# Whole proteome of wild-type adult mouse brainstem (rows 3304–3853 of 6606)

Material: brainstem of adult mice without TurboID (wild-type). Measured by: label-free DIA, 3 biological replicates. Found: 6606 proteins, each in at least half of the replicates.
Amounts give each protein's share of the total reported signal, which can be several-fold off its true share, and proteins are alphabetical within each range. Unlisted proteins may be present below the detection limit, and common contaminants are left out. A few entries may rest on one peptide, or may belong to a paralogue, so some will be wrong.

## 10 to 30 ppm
• Abca1 (Phospholipid-transporting ATPase ABCA1)
• Abcc1 (Multidrug resistance-associated protein 1)
• Abcf3 (ATP-binding cassette sub-family F member 3)
• Acad10 (Acyl-CoA dehydrogenase family member 10)
• Acbd3 (Golgi resident protein GCP60)
• Acp2 (Lysosomal acid phosphatase)
• Acsl5 (Long-chain-fatty-acid--CoA ligase 5)
• Actr3b (Actin-related protein 3B)
• Adarb1 (Double-stranded RNA-specific editase 1)
• Adck1 (AarF domain-containing protein kinase 1)
• Adcy8 (Adenylate cyclase type 8)
• Afdn (Afadin)
• Ago2 (Protein argonaute-2)
• Ahsg (Alpha-2-HS-glycoprotein)
• Ak5 (Adenylate kinase isoenzyme 5)
• Akt1s1 (Proline-rich AKT1 substrate 1)
• Amdhd2 (N-acetylglucosamine-6-phosphate deacetylase)
• Anapc1 (Anaphase-promoting complex subunit 1)
• Ankh (Mineralization regulator ANKH)
• Ankle2 (Ankyrin repeat and LEM domain-containing protein 2)
• Anks1b (Ankyrin repeat and sterile alpha motif domain-containing protein 1B)
• Apbb1 (Amyloid beta precursor protein binding family B member 1)
• Aplp2 (Amyloid beta precursor like protein 2)
• Arfip1 (Arfaptin-1)
• Arhgap20 (Rho GTPase-activating protein 20)
• Arhgap27 (Rho GTPase-activating protein 27)
• Arhgdib (Rho GDP-dissociation inhibitor 2)
• Arhgef2 (Rho guanine nucleotide exchange factor 2)
• Arhgef25 (Rho guanine nucleotide exchange factor 25)
• Arhgef6 (Rho guanine nucleotide exchange factor 6)
• Arl10 (ADP-ribosylation factor-like protein 10)
• Arl15 (ADP-ribosylation factor-like protein 15)
• Arl4c (ADP-ribosylation factor-like protein 4C)
• Armcx3 (Armadillo repeat-containing X-linked protein 3)
• Armt1 (Damage-control phosphatase ARMT1)
• Arpc1b (Actin-related protein 2/3 complex subunit 1B)
• Arpp21 (cAMP-regulated phosphoprotein 21)
• Arsa (Arylsulfatase A)
• Asic1 (Acid-sensing ion channel 1)
• Aspscr1 (Tether containing UBX domain for GLUT4)
• Atat1 (Alpha-tubulin N-acetyltransferase 1)
• Atg16l1 (Autophagy-related protein 16-1)
• Atg5 (Autophagy protein 5)
• Atp13a1 (Endoplasmic reticulum transmembrane helix translocase)
• Atxn2l (Ataxin-2-like protein)
• Avil (Advillin)
• Bag4 (BAG family molecular chaperone regulator 4)
• Bax (Apoptosis regulator BAX)
• Bckdk (Branched-chain alpha-ketoacid dehydrogenase kinase)
• Becn1 (Beclin-1)
• Begain (Brain-enriched guanylate kinase-associated protein)
• Bfar (Bifunctional apoptosis regulator)
• Bicd2 (Protein bicaudal D homolog 2)
• Bltp3b (Bridge-like lipid transfer protein family member 3B)
• Bmerb1 (bMERB domain-containing protein 1)
• Bnip3 (BCL2/adenovirus E1B 19 kDa protein-interacting protein 3)
• Borcs5 (BLOC-1-related complex subunit 5)
• Brap (BRCA1-associated protein)
• Bri3bp (BRI3-binding protein)
• Bzw2
• C9orf72 (Guanine nucleotide exchange factor C9orf72 homolog)
• Ca4 (Carbonic anhydrase 4)
• Cacna1e (Voltage-dependent R-type calcium channel subunit alpha-1E)
• Cacna2d3 (Voltage-dependent calcium channel subunit alpha-2/delta-3)
• Cacnb3 (Voltage-dependent L-type calcium channel subunit beta-3)
• Cacng8 (Voltage-dependent calcium channel gamma-8 subunit)
• Camsap2 (Calmodulin-regulated spectrin-associated protein 2)
• Carmil1 (F-actin-uncapping protein LRRC16A)
• Ccdc141 (Coiled-coil domain-containing protein 141)
• Ccdc177 (Coiled-coil domain-containing protein 177)
• Ccdc33 (Coiled-coil domain-containing protein 33)
• Ccdc92 (Coiled-coil domain-containing protein 92)
• Cdc23 (Cell division cycle protein 23 homolog)
• Cdc5l (Cell division cycle 5-like protein)
• Cdh10 (Cadherin-10)
• Celf2 (CUGBP Elav-like family member 2)
• Cers2 (Ceramide synthase 2)
• Ces1c (Carboxylesterase 1C)
• Cetn2 (Centrin-2)
• Chchd4 (Mitochondrial intermembrane space import and assembly protein 40)
• Chd4 (Chromodomain-helicase-DNA-binding protein 4)
• Chic1 (Cysteine-rich hydrophobic domain-containing protein 1)
• Chmp1a (Charged multivesicular body protein 1a)
• Chmp1b2 (Charged multivesicular body protein 1B2)
• Chmp7 (Charged multivesicular body protein 7)
• Chn2 (Beta-chimaerin)
• Chst4 (Carbohydrate sulfotransferase 4)
• Clcc1 (Chloride channel CLIC-like protein 1)
• Clcn2 (Chloride channel protein 2)
• Clns1a (Methylosome subunit pICln)
• Clstn1 (Calsyntenin-1)
• Cluh (Clustered mitochondria protein homolog)
• Cmc2 (COX assembly mitochondrial protein 2 homolog)
• Cnpy3 (Protein canopy homolog 3)
• Cnst (Consortin)
• Coa6 (Cytochrome c oxidase assembly factor 6 homolog)
• Col3a1 (Collagen alpha-1(III) chain)
• Commd3 (COMM domain-containing protein 3)
• Commd6 (COMM domain-containing protein 6)
• Cpne3 (Copine-3)
• Cpq (Carboxypeptidase Q)
• Cr1l (Complement component receptor 1-like protein)
• Crbn (Protein cereblon)
• Csdc2 (Cold shock domain-containing protein C2)
• Csk (Tyrosine-protein kinase CSK)
• Csnk1g1 (Casein kinase I isoform gamma-1)
• Ctdspl (CTD small phosphatase-like protein)
• Cth (Cystathionine gamma-lyase)
• Ctps2 (CTP synthase 2)
• Ctsf (Cathepsin F)
• Ctsz (Cathepsin Z)
• Cybc1 (Cytochrome b-245 chaperone 1)
• Cyp2d11 (Cytochrome P450 2D11)
• Cyp2d26 (Cytochrome P450 2D26)
• D3Ertd751e (UPF0462 protein C4orf33 homolog)
• Dcakd (Dephospho-CoA kinase domain-containing protein)
• Dcn (Decorin)
• Dcun1d1 (DCN1-like protein 1)
• Ddhd2 (Triacylglycerol hydrolase DDHD2)
• Ddx42 (ATP-dependent RNA helicase DDX42)
• Ddx46 (Probable ATP-dependent RNA helicase DDX46)
• Degs1 (Sphingolipid delta(4)-desaturase DES1)
• Dek (Protein DEK)
• Derl1 (Derlin-1)
• Dhcr7 (7-dehydrocholesterol reductase)
• Dhx30 (ATP-dependent RNA helicase DHX30)
• Dhx36 (ATP-dependent DNA/RNA helicase DHX36)
• Dipk1b (Divergent protein kinase domain 1B)
• Dkc1 (H/ACA ribonucleoprotein complex subunit DKC1)
• Dnajc3 (DnaJ homolog subfamily C member 3)
• Dpm3 (Dolichol-phosphate mannosyltransferase subunit 3)
• Dpp7 (Dipeptidyl peptidase 2)
• Dtd2 (D-aminoacyl-tRNA deacylase 2)
• Dtymk (Thymidylate kinase)
• Dusp28 (Dual specificity phosphatase 28)
• Dut (Deoxyuridine 5'-triphosphate nucleotidohydrolase)
• Efl1 (Elongation factor-like GTPase 1)
• Eif1b (Eukaryotic translation initiation factor 1b)
• Eif2b1 (Translation initiation factor eIF2B subunit alpha)
• Eif2b2 (Translation initiation factor eIF2B subunit beta)
• Eif2b5 (Translation initiation factor eIF2B subunit epsilon)
• Elmo2 (Engulfment and cell motility protein 2)
• Elp2 (Elongator complex protein 2)
• Emc4 (ER membrane protein complex subunit 4)
• Eml4 (Echinoderm microtubule-associated protein-like 4)
• Eml5 (Echinoderm microtubule-associated protein-like 5)
• Epb41 (Protein 4.1)
• Ephb2 (Ephrin type-B receptor 2)
• Ercc1 (DNA excision repair protein ERCC-1)
• Erlec1 (Endoplasmic reticulum lectin 1)
• Etnppl (Ethanolamine-phosphate phospho-lyase)
• Evi2a (Protein EVI2A)
• Exd2 (Exonuclease 3'-5' domain-containing protein 2)
• Exoc6b (Exocyst complex component 6B)
• Faah (Fatty-acid amide hydrolase 1)
• Faim (Fas apoptotic inhibitory molecule 1)
• Fam114a2 (Protein FAM114A2)
• Fam219a (Protein FAM219A)
• Fam234b (Protein FAM234B)
• Fbxl15 (F-box/LRR-repeat protein 15)
• Fbxo7 (F-box only protein 7)
• Ferry3 (FERRY endosomal RAB5 effector complex subunit 3)
• Fez1 (Fasciculation and elongation protein zeta-1)
• Fitm2 (Acyl-coenzyme A diphosphatase FITM2)
• Fmnl1 (Formin-like protein 1)
• Fmr1 (Fragile X messenger ribonucleoprotein 1)
• Fsd1l (FSD1-like protein)
• Gab1 (GRB2-associated-binding protein 1)
• Gabra3 (Gamma-aminobutyric acid receptor subunit alpha-3)
• Gabrb1 (Gamma-aminobutyric acid receptor subunit beta-1)
• Galc (Galactocerebrosidase)
• Galk2 (N-acetylgalactosamine kinase)
• Galt (Galactose-1-phosphate uridylyltransferase)
• Gas2l1 (GAS2-like protein 1)
• Gba2 (Non-lysosomal glucosylceramidase)
• Gemin8 (Gem-associated protein 8)
• Get1 (Guided entry of tail-anchored proteins factor 1)
• Ggact (Gamma-glutamylaminecyclotransferase)
• Gid8 (Glucose-induced degradation protein 8 homolog)
• Gjb1 (Gap junction beta-1 protein)
• Glmn (Glomulin)
• Gm2a (Ganglioside GM2 activator)
• Gmppa (Mannose-1-phosphate guanylyltransferase regulatory subunit alpha)
• Gna12 (Guanine nucleotide-binding protein subunit alpha-12)
• GOLGA7B (Golgin subfamily A member 7B)
• Gosr2 (Golgi SNAP receptor complex member 2)
• Gpaa1 (GPI-anchor transamidase component GPAA1)
• Gpc4 (Glypican-4)
• Gpcpd1 (Glycerophosphocholine phosphodiesterase GPCPD1)
• Gpr162 (Probable G-protein coupled receptor 162)
• Gprasp1 (G-protein coupled receptor-associated sorting protein 1)
• Gpt2 (Alanine aminotransferase 2)
• Grm1 (Metabotropic glutamate receptor 1)
• Grm5 (Metabotropic glutamate receptor 5)
• Grm7 (Metabotropic glutamate receptor 7)
• Gstt3 (Glutathione S-transferase theta-3)
• Hccs (Holocytochrome c-type synthase)
• Heatr5b (HEAT repeat-containing protein 5B)
• Hectd1 (E3 ubiquitin-protein ligase HECTD1)
• Hectd3 (E3 ubiquitin-protein ligase HECTD3)
• Herc4 (Probable E3 ubiquitin-protein ligase HERC4)
• Hikeshi (Protein Hikeshi)
• Hk2 (Hexokinase-2)
• Hlcs (Biotin--protein ligase)
• Hmgb3 (High mobility group protein B3)
• Hmgn5 (High mobility group nucleosome-binding domain-containing protein 5)
• Hnrnpul1 (Heterogeneous nuclear ribonucleoprotein U-like protein 1)
• Homer3 (Homer protein homolog 3)
• Hrh1 (Histamine H1 receptor)
• Hsd17b7 (3-keto-steroid reductase/17-beta-hydroxysteroid dehydrogenase 7)
• Htra1 (Serine protease HTRA1)
• Ifitm3 (Interferon-induced transmembrane protein 3)
• Igkc (Immunoglobulin kappa constant)
• Igsf11 (Immunoglobulin superfamily member 11)
• Iho1 (Interactor of HORMAD1 protein 1)
• Inf2 (Inverted formin-2)
• Iqgap1 (Ras GTPase-activating-like protein IQGAP1)
• Itch (E3 ubiquitin-protein ligase Itchy)
• Itih5 (Inter-alpha-trypsin inhibitor heavy chain H5)
• Itm2c (Integral membrane protein 2C)
• Jam2 (Junctional adhesion molecule B)
• Jcad (Junctional cadherin 5-associated protein)
• Kat7 (Histone acetyltransferase KAT7)
• Katnal1 (Katanin p60 ATPase-containing subunit A-like 1)
• Kcnab3 (Voltage-gated potassium channel subunit beta-3)
• Kcnd2 (A-type voltage-gated potassium channel KCND2)
• Kcnj16 (Inward rectifier potassium channel 16)
• Kcnma1 (Calcium-activated potassium channel subunit alpha-1)
• Kdelr1 (ER lumen protein-retaining receptor 1)
• Kdm1a (Lysine-specific histone demethylase 1A)
• Kdsr (3-ketodihydrosphingosine reductase)
• Kit (Mast/stem cell growth factor receptor Kit)
• Kng1 (Kininogen-1)
• Kpna1 (Importin subunit alpha-5)
• Lama2 (Laminin subunit alpha-2)
• Lamtor4 (Ragulator complex protein LAMTOR4)
• Ldah (Lipid droplet-associated hydrolase)
• Ldlrap1 (Low density lipoprotein receptor adapter protein 1)
• Lhfpl2 (LHFPL tetraspan subfamily member 2 protein)
• Lhfpl3 (LHFPL tetraspan subfamily member 3 protein)
• Lims1 (LIM and senescent cell antigen-like-containing domain protein 1)
• Lman1 (Protein ERGIC-53)
• Lman2l (VIP36-like protein)
• Lmbrd1 (Lysosomal cobalamin transport escort protein LMBD1)
• Lmtk3 (Serine/threonine-protein kinase LMTK3)
• Lpar1 (Lysophosphatidic acid receptor 1)
• Lpcat4 (Lysophospholipid acyltransferase LPCAT4)
• Lrrc7 (Leucine-rich repeat-containing protein 7)
• Lrtm2 (Leucine-rich repeat and transmembrane domain-containing protein 2)
• Lsm14a (Protein LSM14 homolog A)
• Lsm4 (U6 snRNA-associated Sm-like protein LSm4)
• Lyplal1 (Lysophospholipase-like protein 1)
• Lyrm7 (Complex III assembly factor LYRM7)
• Lyst (Lysosomal-trafficking regulator)
• Macrod2 (ADP-ribose glycohydrolase MACROD2)
• Maged1 (Melanoma-associated antigen D1)
• Man2c1 (Alpha-mannosidase 2C1)
• Map2k7 (Dual specificity mitogen-activated protein kinase kinase 7)
• Map4k4 (Mitogen-activated protein kinase kinase kinase kinase 4)
• Micall1 (MICAL-like protein 1)
• Miga2 (Mitoguardin 2)
• Mindy2 (Ubiquitin carboxyl-terminal hydrolase MINDY-2)
• Mindy3 (Ubiquitin carboxyl-terminal hydrolase MINDY-3)
• Mlst8 (Target of rapamycin complex subunit LST8)
• Mrpl27 (Large ribosomal subunit protein bL27m)
• Mrpl33 (Large ribosomal subunit protein bL33m)
• Mrpl37 (Large ribosomal subunit protein mL37)
• Mrpl39 (Large ribosomal subunit protein mL39)
• Mrpl4 (Large ribosomal subunit protein uL4m)
• Mrpl45 (Large ribosomal subunit protein mL45)
• Mrpl9 (Large ribosomal subunit protein bL9m)
• Mrps17 (Small ribosomal subunit protein uS17m)
• Mrps23 (Small ribosomal subunit protein mS23)
• Mta3 (Metastasis-associated protein MTA3)
• Mtm1 (Myotubularin)
• Mtus2 (Microtubule-associated tumor suppressor candidate 2 homolog)
• Mycbp2 (E3 ubiquitin-protein ligase MYCBP2)
• Naga (Alpha-N-acetylgalactosaminidase)
• Nap1l5 (Nucleosome assembly protein 1-like 5)
• Nbl1 (Neuroblastoma suppressor of tumorigenicity 1)
• Nedd4l (E3 ubiquitin-protein ligase NEDD4-like)
• Nek7 (Serine/threonine-protein kinase Nek7)
• Nemf (Ribosome quality control complex subunit NEMF)
• Nenf (Neudesin)
• Nf2 (Merlin)
• Nfic (Nuclear factor 1 C-type)
• Nipa1 (Magnesium transporter NIPA1)
• Nipal3 (NIPA-like protein 3)
• Nlgn4l (Neuroligin 4-like)
• Nmt2 (Glycylpeptide N-tetradecanoyltransferase 2)
• Nolc1 (Nucleolar and coiled-body phosphoprotein 1)
• Npc1 (NPC intracellular cholesterol transporter 1)
• Nrbp2 (Nuclear receptor-binding protein 2)
• Nubpl (Iron-sulfur cluster transfer protein NUBPL)
• Nup210 (Nuclear pore membrane glycoprotein 210)
• Nup214 (Nuclear pore complex protein Nup214)
• Nup54 (Nuclear pore complex protein Nup54)
• Nup62 (Nuclear pore glycoprotein p62)
• Odr4 (Protein odr-4 homolog)
• Ogfr (Opioid growth factor receptor)
• Osbpl2 (Oxysterol-binding protein-related protein 2)
• Osbpl8 (Oxysterol-binding protein-related protein 8)
• Osgep (tRNA N6-adenosine threonylcarbamoyltransferase)
• Otud6b (Deubiquitinase OTUD6B)
• Otud7b (OTU domain-containing protein 7B)
• P2ry12 (P2Y purinoceptor 12)
• Pabpn1 (Polyadenylate-binding protein 2)
• Palld (Palladin)
• Papss1 (Bifunctional 3'-phosphoadenosine 5'-phosphosulfate synthase 1)
• Papss2 (Bifunctional 3'-phosphoadenosine 5'-phosphosulfate synthase 2)
• Pard3 (Partitioning defective 3 homolog)
• Patj (InaD-like protein)
• Pcna (Proliferating cell nuclear antigen)
• Pcsk1 (Neuroendocrine convertase 1)
• Pcyt1a (Choline-phosphate cytidylyltransferase A)
• Pdcl (Phosducin-like protein)
• Pelo (Protein pelota homolog)
• Pex11b (Peroxisomal membrane protein 11B)
• Pex19 (Peroxisomal biogenesis factor 19)
• Pgghg (Protein-glucosylgalactosylhydroxylysine glucosidase)
• Pgm2 (Phosphopentomutase)
• Pgm5 (Phosphoglucomutase-like protein 5)
• Phf5a (PHD finger-like domain-containing protein 5A)
• Pigk (GPI-anchor transamidase)
• Pja1 (E3 ubiquitin-protein ligase Praja-1)
• Plcl2 (Inactive phospholipase C-like protein 2)
• Plekha1 (Pleckstrin homology domain-containing family A member 1)
• Plppr3 (Phospholipid phosphatase-related protein type 3)
• Pltp (Phospholipid transfer protein)
• Pmch (Pro-MCH)
• Pmf1 (Polyamine-modulated factor 1)
• Pnck (Calcium/calmodulin-dependent protein kinase type 1B)
• Podxl (Podocalyxin)
• Podxl2 (Podocalyxin-like protein 2)
• Ppip5k1 (Inositol hexakisphosphate and diphosphoinositol-pentakisphosphate kinase 1)
• Ppm1b (Protein phosphatase 1B)
• Ppm1g (Protein phosphatase 1G)
• Ppp1r12c (Protein phosphatase 1 regulatory subunit 12C)
• Ppp1r16a (Protein phosphatase 1 regulatory subunit 16A)
• Ppp2r1b (Serine/threonine-protein phosphatase 2A 65 kDa regulatory subunit A beta isoform)
• Ppp2r2d (Serine/threonine-protein phosphatase 2A 55 kDa regulatory subunit B delta isoform)
• Ppp6r2 (Serine/threonine-protein phosphatase 6 regulatory subunit 2)
• Prkab2 (5'-AMP-activated protein kinase subunit beta-2)
• Prkag2 (5'-AMP-activated protein kinase subunit gamma-2)
• Prkg1 (cGMP-dependent protein kinase 1)
• Prmt3 (Protein arginine N-methyltransferase 3)
• Prrc2a (Protein PRRC2A)
• Prrc2c (Protein PRRC2C)
• Prrt3 (Proline-rich transmembrane protein 3)
• Prss28 (Serine protease 28)
• Prx (Periaxin)
• Ptdss2 (Phosphatidylserine synthase 2)
• Ptgfrn (Prostaglandin F2 receptor negative regulator)
• Ptprg (Receptor-type tyrosine-protein phosphatase gamma)
• Ptprj (Receptor-type tyrosine-protein phosphatase eta)
• Qars1 (Glutamine--tRNA ligase)
• QNG1 (Queuosine 5'-phosphate N-glycosylase/hydrolase)
• Rab2b (Ras-related protein Rab-2B)
• Rab30 (Ras-related protein Rab-30)
• Rabac1 (Prenylated Rab acceptor protein 1)
• Rabl2 (Rab-like protein 2A)
• Ranbp6 (Ran-binding protein 6)
• Rapgef2 (Rap guanine nucleotide exchange factor 2)
• Rasal1 (RasGAP-activating-like protein 1)
• Rasgrp2 (RAS guanyl-releasing protein 2)
• Rbbp5 (Retinoblastoma-binding protein 5)
• Rbm12 (RNA-binding protein 12)
• Rbm25 (RNA-binding protein 25)
• Rbm39 (RNA-binding protein 39)
• Rbm5 (RNA-binding protein 5)
• Rcan1 (Calcipressin-1)
• Rcan2 (Calcipressin-2)
• Rcbtb1 (RCC1 and BTB domain-containing protein 1)
• Rcc1 (Regulator of chromosome condensation)
• Rcn1 (Reticulocalbin-1)
• Retreg2 (Reticulophagy regulator 2)
• Rgs7bp (Regulator of G-protein signaling 7-binding protein)
• Rilpl1 (RILP-like protein 1)
• Rimoc1 (RAB7A-interacting MON1-CCZ1 complex subunit 1)
• Rims1 (Regulating synaptic membrane exocytosis protein 1)
• Rnf123 (E3 ubiquitin-protein ligase RNF123)
• Rnf7 (RING-box protein 2)
• Rock1 (Rho-associated protein kinase 1)
• Rpl37a (Large ribosomal subunit protein eL43)
• Rpl39 (Large ribosomal subunit protein eL39)
• Rps6ka5 (Ribosomal protein S6 kinase alpha-5)
• Rptor (Regulatory-associated protein of mTOR)
• Rrm2b (Ribonucleoside-diphosphate reductase subunit M2 B)
• Rtn4rl1 (Reticulon-4 receptor-like 1)
• Rufy2 (RUN and FYVE domain-containing protein 2)
• S100a10 (Protein S100-A10)
• Scn8a (Sodium channel protein type 8 subunit alpha)
• Scrib (Protein scribble homolog)
• Scyl1 (N-terminal kinase-like protein)
• Sec11c (Signal peptidase complex catalytic subunit SEC11C)
• Sec16a (Protein transport protein Sec16A)
• Sec23ip (SEC23-interacting protein)
• Senp7 (Sentrin-specific protease 7)
• Serpina3k (Serine protease inhibitor A3K)
• Serpinh1 (Serpin H1)
• Setd5 (Histone-lysine N-methyltransferase SETD5)
• Sez6 (Seizure protein 6)
• Sez6l (Seizure 6-like protein)
• Sgpl1 (Sphingosine-1-phosphate lyase 1)
• Sh3bp1 (SH3 domain-binding protein 1)
• Sh3rf1 (E3 ubiquitin-protein ligase SH3RF1)
• Siae (Sialate O-acetylesterase)
• Sigmar1 (Sigma non-opioid intracellular receptor 1)
• Sirt3 (NAD-dependent protein deacetylase sirtuin-3)
• Skic3 (Superkiller complex protein 3)
• Slc12a9 (Solute carrier family 12 member 9)
• Slc13a3 (Na(+)/dicarboxylate cotransporter 3)
• Slc14a1 (Urea transporter 1)
• Slc20a1 (Sodium-dependent phosphate transporter 1)
• Slc22a23 (Solute carrier family 22 member 23)
• Slc24a4 (Sodium/potassium/calcium exchanger 4)
• Slc25a27 (Mitochondrial uncoupling protein 4)
• Slc25a44 (Solute carrier family 25 member 44)
• Slc29a1 (Equilibrative nucleoside transporter 1)
• Slc2a13 (Proton myo-inositol cotransporter)
• Slc30a10 (Calcium/manganese antiporter SLC30A10)
• Slc37a3 (Sugar phosphate exchanger 3)
• Slc38a1 (Sodium-coupled neutral amino acid symporter 1)
• Slc4a7 (Sodium bicarbonate cotransporter 3)
• Slc5a3 (Sodium/myo-inositol cotransporter)
• Slc6a4 (Sodium-dependent serotonin transporter)
• Slc6a7 (Sodium-dependent proline transporter)
• Slc8a3 (Sodium/calcium exchanger 3)
• Smap (Small acidic protein)
• Smarca2 (SWI/SNF-related matrix-associated actin-dependent regulator of chromatin subfamily A member 2)
• Smarca5 (SWI/SNF-related matrix-associated actin-dependent regulator of chromatin subfamily A member 5)
• Smc1a (Structural maintenance of chromosomes protein 1A)
• Smim12 (Small integral membrane protein 12)
• Smoc1 (SPARC-related modular calcium-binding protein 1)
• Smpd3 (Sphingomyelin phosphodiesterase 3)
• Snf8 (Vacuolar-sorting protein SNF8)
• Snrpb2 (U2 small nuclear ribonucleoprotein B'')
• Sntb1 (Beta-1-syntrophin)
• Snx15 (Sorting nexin-15)
• Snx17 (Sorting nexin-17)
• Snx18 (Sorting nexin-18)
• Son (Protein SON)
• Sorcs2 (VPS10 domain-containing receptor SorCS2)
• Spast (Spastin)
• Spcs2 (Signal peptidase complex subunit 2)
• Spire1 (Protein spire homolog 1)
• Spock3 (Testican-3)
• Spryd7 (SPRY domain-containing protein 7)
• Srp9 (Signal recognition particle 9 kDa protein)
• Srpra (Signal recognition particle receptor subunit alpha)
• Ssr3 (Translocon-associated protein subunit gamma)
• Stac2 (SH3 and cysteine-rich domain-containing protein 2)
• Stambp (STAM-binding protein)
• Stard9 (StAR-related lipid transfer protein 9)
• Stk32c (Serine/threonine-protein kinase 32C)
• Strip1 (Striatin-interacting protein 1)
• Stx16 (Syntaxin-16)
• Stx8 (Syntaxin-8)
• Susd2 (Sushi domain-containing protein 2)
• Svop (Synaptic vesicle 2-related protein)
• Syngap1 (Ras/Rap GTPase-activating protein SynGAP)
• Synm (Synemin)
• Syt6 (Synaptotagmin-6)
• Tanc2 (Protein TANC2)
• Taok2 (Serine/threonine-protein kinase TAO2)
• Tbc1d15 (TBC1 domain family member 15)
• Tbc1d17 (TBC1 domain family member 17)
• Tbc1d9b (TBC1 domain family member 9B)
• Tbce (Tubulin-specific chaperone E)
• Tbcel (Tubulin-specific chaperone cofactor E-like protein)
• Tbrg4 (FAST kinase domain-containing protein 4)
• Tdrd3 (Tudor domain-containing protein 3)
• Tdrp (Testis development-related protein)
• Terf2ip (Telomeric repeat-binding factor 2-interacting protein 1)
• Thumpd1 (THUMP domain-containing protein 1)
• Thyn1 (Thymocyte nuclear protein 1)
• Tlcd1 (TLC domain-containing protein 1)
• Tmcc3 (Transmembrane and coiled-coil domain protein 3)
• Tmem175 (Endosomal/lysosomal proton channel TMEM175)
• Tmem18 (Transmembrane protein 18)
• Tmem222 (Transmembrane protein 222)
• Tmem229a (Transmembrane protein 229A)
• Tmem47 (Transmembrane protein 47)
• Tmem9b (Transmembrane protein 9B)
• Tnfrsf11b (Tumor necrosis factor receptor superfamily member 11B)
• Tnfrsf21 (Tumor necrosis factor receptor superfamily member 21)
• Tom1l1 (TOM1-like protein 1)
• Tomm22 (Mitochondrial import receptor subunit TOM22 homolog)
• Tomm6 (Mitochondrial import receptor subunit TOM6 homolog)
• Top1 (DNA topoisomerase 1)
• Tor1aip1 (Torsin-1A-interacting protein 1)
• Tra2a (Transformer-2 protein homolog alpha)
• Trappc11 (Trafficking protein particle complex subunit 11)
• Trappc12 (Trafficking protein particle complex subunit 12)
• Trim32 (E3 ubiquitin-protein ligase TRIM32)
• Trmt112 (Multifunctional methyltransferase subunit TRM112-like protein)
• Trpm3 (Transient receptor potential cation channel subfamily M member 3)
• Trpv2 (Transient receptor potential cation channel subfamily V member 2)
• Tspan7 (Tetraspanin-7)
• Tspan9 (Tetraspanin-9)
• Tstd3 (Thiosulfate sulfurtransferase/rhodanese-like domain-containing protein 3)
• Ttpa (Alpha-tocopherol transfer protein)
• Ttyh3 (Protein tweety homolog 3)
• Tusc3 (Dolichyl-diphosphooligosaccharide--protein glycosyltransferase subunit TUSC3)
• Txndc9 (Thioredoxin domain-containing protein 9)
• Ubac1 (Ubiquitin-associated domain-containing protein 1)
• Ubash3b (Ubiquitin-associated and SH3 domain-containing protein B)
• Ube2d1 (Ubiquitin-conjugating enzyme E2 D1)
• Ube2j1 (Ubiquitin-conjugating enzyme E2 J1)
• Ube4b (Ubiquitin conjugation factor E4 B)
• Ubl3 (Ubiquitin-like protein 3)
• Ubl4a (Ubiquitin-like protein 4A)
• Ubl5 (Ubiquitin-like protein 5)
• Ubtd2 (Ubiquitin domain-containing protein 2)
• Ubxn4 (UBX domain-containing protein 4)
• Ufsp2 (Ufm1-specific protease 2)
• Umps (Uridine 5'-monophosphate synthase)
• Unc13c (Protein unc-13 homolog C)
• Usp10 (Ubiquitin carboxyl-terminal hydrolase 10)
• Usp11 (Ubiquitin carboxyl-terminal hydrolase 11)
• Utp11 (Probable U3 small nucleolar RNA-associated protein 11)
• Vangl2 (Vang-like protein 2)
• Vasp (Vasodilator-stimulated phosphoprotein)
• Vcam1 (Vascular cell adhesion protein 1)
• Vmp1 (Vacuole membrane protein 1)
• Vps18 (Vacuolar protein sorting-associated protein 18 homolog)
• Vps28 (Vacuolar protein sorting-associated protein 28 homolog)
• Vps33a (Vacuolar protein sorting-associated protein 33A)
• Vps35l (VPS35 endosomal protein-sorting factor-like)
• Vps41 (Vacuolar protein sorting-associated protein 41 homolog)
• Vps52 (Vacuolar protein sorting-associated protein 52 homolog)
• Vti1a (Vesicle transport through interaction with t-SNAREs homolog 1A)
• Washc4 (WASH complex subunit 4)
• Wdfy1 (WD repeat and FYVE domain-containing protein 1)
• Wdr11 (WD repeat-containing protein 11)
• Wdr20 (WD repeat-containing protein 20)
• Wdr41 (WD repeat-containing protein 41)
• Wdr45b (WD repeat domain phosphoinositide-interacting protein 3)
• Wdr59 (GATOR2 complex protein WDR59)
• Wfs1 (Wolframin)
• Wipf2 (WAS/WASL-interacting protein family member 2)
• Wnk3 (Serine/threonine-protein kinase WNK3)
• Wwp1 (NEDD4-like E3 ubiquitin-protein ligase WWP1)
• Ybx1 (Y-box-binding protein 1)
• Yes1 (Tyrosine-protein kinase Yes)
• Yif1b (Protein YIF1B)
• Zc3h11a (Zinc finger CCCH domain-containing protein 11A)
• Znf148 (Zinc finger protein 148)
• Znf710 (Zinc finger protein 710)
• Znrd2 (Protein ZNRD2)